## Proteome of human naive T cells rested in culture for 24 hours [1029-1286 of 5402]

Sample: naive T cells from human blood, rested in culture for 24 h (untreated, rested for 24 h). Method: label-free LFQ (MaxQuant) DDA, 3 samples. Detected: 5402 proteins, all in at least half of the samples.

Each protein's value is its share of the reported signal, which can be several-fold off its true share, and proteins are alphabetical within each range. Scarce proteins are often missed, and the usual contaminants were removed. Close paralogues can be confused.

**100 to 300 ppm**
gene,protein_name
ABLIM1,Actin-binding LIM protein 1
ACADS,"Short-chain specific acyl-CoA dehydrogenase, mitochondrial"
ACADSB,"Short/branched chain specific acyl-CoA dehydrogenase, mitochondrial"
ACTL6A,Actin-like protein 6A
ADA,Adenosine deaminase
ADPRS,ADP-ribosylhydrolase ARH3
AGK,"Acylglycerol kinase, mitochondrial"
AGO2,Protein argonaute-2
AHSA1,Activator of 90 kDa heat shock protein ATPase homolog 1
AIMP1,Aminoacyl tRNA synthase complex-interacting multifunctional protein 1
AP1B1,AP-1 complex subunit beta-1
AP2A2,AP-2 complex subunit alpha-2
AP2M1,AP-2 complex subunit mu
APBB1IP,Amyloid beta A4 precursor protein-binding family B member 1-interacting protein
APEH,Acylamino-acid-releasing enzyme
APOL1,Apolipoprotein L1
ARHGAP30,Rho GTPase-activating protein 30
ATP5MG,"ATP synthase F(0) complex subunit g, mitochondrial"
ATP6V1A,V-type proton ATPase catalytic subunit A
ATP6V1B2,"V-type proton ATPase subunit B, brain isoform"
BACC1,BPTF-associated chromatin complex component 1
BAX,Apoptosis regulator BAX
BAZ1B,Tyrosine-protein kinase BAZ1B
BCAP31,B-cell receptor-associated protein 31
BCL11B,B-cell lymphoma/leukemia 11B
BPNT1,"3'(2'),5'-bisphosphate nucleotidase 1"
BTF3,Transcription factor BTF3
BTF3L4,Transcription factor BTF3 homolog 4
C4B,Complement C4-B
CAMK2G,Calcium/calmodulin-dependent protein kinase type II subunit gamma
CAMK4,Calcium/calmodulin-dependent protein kinase type IV
CBR3,Carbonyl reductase [NADPH] 3
CD247,T-cell surface glycoprotein CD3 zeta chain
CD2AP,CD2-associated protein
CD3G,T-cell surface glycoprotein CD3 gamma chain
CD6,T-cell differentiation antigen CD6
CDK11B,Cyclin-dependent kinase 11B
CDKN1B,Cyclin-dependent kinase inhibitor 1B
CDKN2AIP,CDKN2A-interacting protein
CGGBP1,CGG triplet repeat-binding protein 1
CHCHD3,MICOS complex subunit MIC19
CHMP4B,Charged multivesicular body protein 4b
CHMP7,Charged multivesicular body protein 7
CHORDC1,Cysteine and histidine-rich domain-containing protein 1
COPE,Coatomer subunit epsilon
COPS5,COP9 signalosome complex subunit 5
COX6A1,"Cytochrome c oxidase subunit 6A1, mitochondrial"
CPSF7,Cleavage and polyadenylation specificity factor subunit 7
CSNK2A1/CSNK2A3,Casein kinase II subunit alpha
CSNK2B,Casein kinase II subunit beta
CTCF,Transcriptional repressor CTCF
CTSB,Cathepsin B
CUL3,Cullin-3
CYC1,"Cytochrome c1, heme protein, mitochondrial"
CYTH1,Cytohesin-1
CZIB,CXXC motif containing zinc binding protein
DDX19A/DDX19B,ATP-dependent RNA helicase DDX19A
DDX39A,ATP-dependent RNA helicase DDX39A
DDX42,ATP-dependent RNA helicase DDX42
DGKZ,Diacylglycerol kinase zeta
DIABLO,Diablo IAP-binding mitochondrial protein
DNAJA1,DnaJ homolog subfamily A member 1
DNAJA2,DnaJ homolog subfamily A member 2
DNAJC9,DnaJ homolog subfamily C member 9
DOK2,Docking protein 2
DPP3,Dipeptidyl peptidase 3
DPYSL2,Dihydropyrimidinase-related protein 2
DSTN,Destrin
DYNC1LI1,Cytoplasmic dynein 1 light intermediate chain 1
ECHDC1,Ethylmalonyl-CoA decarboxylase
EDC4,Enhancer of mRNA-decapping protein 4
EDF1,Endothelial differentiation-related factor 1
EEA1,Early endosome antigen 1
EEFSEC,Selenocysteine-specific elongation factor
EFHD2,EF-hand domain-containing protein D2
EIF1/EIF1B,Eukaryotic translation initiation factor 1
EIF2S2,Eukaryotic translation initiation factor 2 subunit 2
EIF3K,Eukaryotic translation initiation factor 3 subunit K
EIF6,Eukaryotic translation initiation factor 6
ELOB,Elongin-B
EML2,Echinoderm microtubule-associated protein-like 2
ETHE1,"Persulfide dioxygenase ETHE1, mitochondrial"
FAM107B,Protein FAM107B
FBP1,"Fructose-1,6-bisphosphatase 1"
FIS1,Mitochondrial fission 1 protein
FUBP3,Far upstream element-binding protein 3
G3BP1,Ras GTPase-activating protein-binding protein 1
GBP2,Guanylate-binding protein 2
GC,Vitamin D-binding protein
GIMAP7,GTPase IMAP family member 7
GIMAP8,GTPase IMAP family member 8
GIT1,ARF GTPase-activating protein GIT1
GLRX3,Glutaredoxin-3
GMPS,GMP synthase [glutamine-hydrolyzing]
GPSM3,G-protein-signaling modulator 3
GSPT1,Eukaryotic peptide chain release factor GTP-binding subunit ERF3A
HAGH,"Hydroxyacylglutathione hydrolase, mitochondrial"
HBA1,Hemoglobin subunit alpha
HDHD3,Haloacid dehalogenase-like hydrolase domain-containing protein 3
HDHD5,Haloacid dehalogenase-like hydrolase domain-containing 5
HIBADH,"3-hydroxyisobutyrate dehydrogenase, mitochondrial"
HMOX2,Heme oxygenase 2
HNRNPH2,Heterogeneous nuclear ribonucleoprotein H2
HPR,Haptoglobin-related protein
HSP90AB2P,Putative heat shock protein HSP 90-beta 2
HTATSF1,17S U2 SnRNP complex component HTATSF1
IGHG2,Immunoglobulin heavy constant gamma 2
IKZF1,DNA-binding protein Ikaros
IPO7,Importin-7
IST1,IST1 homolog
KPNA4,Importin subunit alpha-3
KTN1,Kinectin
LAP3,Cytosol aminopeptidase
LGALS1,Galectin-1
LMAN2,Vesicular integral-membrane protein VIP36
LRCH4,Leucine-rich repeat and calponin homology domain-containing protein 4
LSM3,U6 snRNA-associated Sm-like protein LSm3
LSM7,U6 snRNA-associated Sm-like protein LSm7
MACF1,Microtubule actin crosslinking factor 1
MAP2K1,Dual specificity mitogen-activated protein kinase kinase 1
MAT2A,S-adenosylmethionine synthase isoform type-2
MAT2B,Methionine adenosyltransferase 2 subunit beta
MBNL1,Muscleblind-like protein 1
METAP1,Methionine aminopeptidase 1
METAP2,Methionine aminopeptidase 2
MGMT,Methylated-DNA--protein-cysteine methyltransferase
MOGS,Mannosyl-oligosaccharide glucosidase
MX2,Interferon-induced GTP-binding protein Mx2
NAE1,NEDD8-activating enzyme E1 regulatory subunit
NAMPT,Nicotinamide phosphoribosyltransferase
NAT10,RNA cytidine acetyltransferase
NCBP1,Nuclear cap-binding protein subunit 1
NDRG1,Protein NDRG1
NDUFA13,NADH dehydrogenase [ubiquinone] 1 alpha subcomplex subunit 13
NDUFA4,Cytochrome c oxidase subunit NDUFA4
NDUFA5,NADH dehydrogenase [ubiquinone] 1 alpha subcomplex subunit 5
NDUFA9,"NADH dehydrogenase [ubiquinone] 1 alpha subcomplex subunit 9, mitochondrial"
NDUFAB1,"Acyl carrier protein, mitochondrial"
NDUFV2,"NADH dehydrogenase [ubiquinone] flavoprotein 2, mitochondrial"
NFKB2,Nuclear factor NF-kappa-B p100 subunit
NIF3L1,NIF3-like protein 1
NOLC1,Nucleolar and coiled-body phosphoprotein 1
NOSIP,Nitric oxide synthase-interacting protein
NPLOC4,Nuclear protein localization protein 4 homolog
NRBP1,Nuclear receptor-binding protein
NUDC,Nuclear migration protein nudC
NUDT5,ADP-sugar pyrophosphatase
NUP133,Nuclear pore complex protein Nup133
NUP214,Nuclear pore complex protein Nup214
NUP50,Nuclear pore complex protein Nup50
NUP98,Nuclear pore complex protein Nup98-Nup96
OAS2,2'-5'-oligoadenylate synthase 2
OGT,UDP-N-acetylglucosamine--peptide N-acetylglucosaminyltransferase 110 kDa subunit
OSGEP,tRNA N6-adenosine threonylcarbamoyltransferase
PAXX,Protein PAXX
PCNP,PEST proteolytic signal-containing nuclear protein
PDCD10,Programmed cell death protein 10
PDCD11,Protein RRP5 homolog
PDCD5,Programmed cell death protein 5
PDE12,"2',5'-phosphodiesterase 12"
PDIA6,Protein disulfide-isomerase A6
PELP1,"Proline-, glutamic acid- and leucine-rich protein 1"
PF4,Platelet factor 4
PFAS,Phosphoribosylformylglycinamidine synthase
PHF5A,PHD finger-like domain-containing protein 5A
PLG,Plasminogen
PLIN3,Perilipin-3
PON1,Serum paraoxonase/arylesterase 1
PPIH,Peptidyl-prolyl cis-trans isomerase H
PPP1R2/PPP1R2B,Protein phosphatase inhibitor 2
PPP6C,Serine/threonine-protein phosphatase 6 catalytic subunit
PPWD1,Peptidylprolyl isomerase domain and WD repeat-containing protein 1
PRKCB,Protein kinase C beta type
PRPF4,U4/U6 small nuclear ribonucleoprotein Prp4
PRPF40A,Pre-mRNA-processing factor 40 homolog A
PSMD4,26S proteasome non-ATPase regulatory subunit 4
PSMD8,26S proteasome non-ATPase regulatory subunit 8
PSMF1,Proteasome inhibitor PI31 subunit
PSPC1,Paraspeckle component 1
PTBP3,Polypyrimidine tract-binding protein 3
PTER,N-acetyltaurine hydrolase
PTK2B,Protein-tyrosine kinase 2-beta
PTPN11,Tyrosine-protein phosphatase non-receptor type 11
PTPRCAP,Protein tyrosine phosphatase receptor type C-associated protein
QDPR,Dihydropteridine reductase
RAB1A,Ras-related protein Rab-1A
RAB5C,Ras-related protein Rab-5C
RANBP3,Ran-binding protein 3
RASA3,Ras GTPase-activating protein 3
RASSF2,Ras association domain-containing protein 2
RBM12,RNA-binding protein 12
RBM4,RNA-binding protein 4
RCC1,Regulator of chromosome condensation
RCSD1,CapZ-interacting protein
RELA,Transcription factor p65
RIGI,Antiviral innate immune response receptor RIG-I
RNASET2,Ribonuclease T2
RNPS1,RNA-binding protein with serine-rich domain 1
ROCK1,Rho-associated protein kinase 1
RPIA,Ribose-5-phosphate isomerase
RPL36AL,Ribosomal protein eL42-like
SACM1L,Phosphatidylinositol-3-phosphatase SAC1
SAFB,Scaffold attachment factor B1
SAR1A,Small COPII coat GTPase SAR1A
SARS2,"Serine--tRNA ligase, mitochondrial"
SART1,U4/U6.U5 tri-snRNP-associated protein 1
SATB1,DNA-binding protein SATB1
SBDS,Ribosome maturation protein SBDS
SEC13,Protein SEC13 homolog
SEC24C,Protein transport protein Sec24C
SF3A2,Splicing factor 3A subunit 2
SIN3A,Paired amphipathic helix protein Sin3a
SKIC8,Superkiller complex protein 8
SKP1,S-phase kinase-associated protein 1
SLC25A12,"Electrogenic aspartate/glutamate antiporter SLC25A12, mitochondrial"
SMAP,Small acidic protein
SNRPE,Small nuclear ribonucleoprotein E
SNRPGP15/SNRPG,Putative small nuclear ribonucleoprotein G-like protein 15
SNX2,Sorting nexin-2
SON,Protein SON
SRP72,Signal recognition particle subunit SRP72
SRRM1,Serine/arginine repetitive matrix protein 1
SRSF10,Serine/arginine-rich splicing factor 10
SRSF11,Serine/arginine-rich splicing factor 11
SRSF9,Serine/arginine-rich splicing factor 9
STAT6,Signal transducer and activator of transcription 6
STK38,Serine/threonine-protein kinase 38
STRAP,Serine-threonine kinase receptor-associated protein
STRN,Striatin
SUCLA2,"Succinate--CoA ligase [ADP-forming] subunit beta, mitochondrial"
SUPT6H,Transcription elongation factor SPT6
SYNE1,Nesprin-1
TAP2,Antigen peptide transporter 2
TBC1D10C,Carabin
TBCA,Tubulin-specific chaperone A
TBL1XR1,F-box-like/WD repeat-containing protein TBL1XR1
TERF2IP,Telomeric repeat-binding factor 2-interacting protein 1
THOC2,THO complex subunit 2
TIAL1,Nucleolysin TIAR
TNFAIP8L2,Tumor necrosis factor alpha-induced protein 8-like protein 2
TRA2A,Transformer-2 protein homolog alpha
TRNT1,"CCA tRNA nucleotidyltransferase 1, mitochondrial"
TRRAP,Transformation/transcription domain associated protein
TTR,Transthyretin
TXNRD1,"Thioredoxin reductase 1, cytoplasmic"
UBQLN1,Ubiquilin-1
UNC13D,Protein unc-13 homolog D
USO1,General vesicular transport factor p115
USP39,Ubiquitin carboxyl-terminal hydrolase 39
USP47,Ubiquitin carboxyl-terminal hydrolase 47
VPS29,Vacuolar protein sorting-associated protein 29
WDR5,WD repeat-containing protein 5
WIPF1,WAS/WASL-interacting protein family member 1
XPO7,Exportin-7
YY1,Transcriptional repressor protein YY1
ZNF207,BUB3-interacting and GLEBS motif-containing protein ZNF207
ZNF22,Zinc finger protein 22
ZNF512,Zinc finger protein 512